## 1-Methylhydantoin

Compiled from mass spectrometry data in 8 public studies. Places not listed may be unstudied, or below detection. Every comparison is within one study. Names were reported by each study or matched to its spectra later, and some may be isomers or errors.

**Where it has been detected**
urine (Homo sapiens)	2 studies
blood serum (Mus musculus)	2 studies
duodenum (Canis lupus familiaris)	1 study
ileum (Canis lupus familiaris)	1 study
colon (Canis lupus familiaris)	1 study
rectum (Canis lupus familiaris)	1 study
blood (Homo sapiens)	1 study
cultured cells (Trypanosoma brucei brucei)	1 study

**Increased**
cecal contents of adult male Swiss Webster mice | conventional microbiota vs germ-free | 13x (n=3)
cultured bloodstream-form Trypanosoma brucei brucei strain 427 cells | MIPS15 (1 µM, 5 h) vs DMSO | 1.8x (n=4)
feces of adult male Swiss Webster mice | conventional microbiota vs germ-free | 35x (n=3)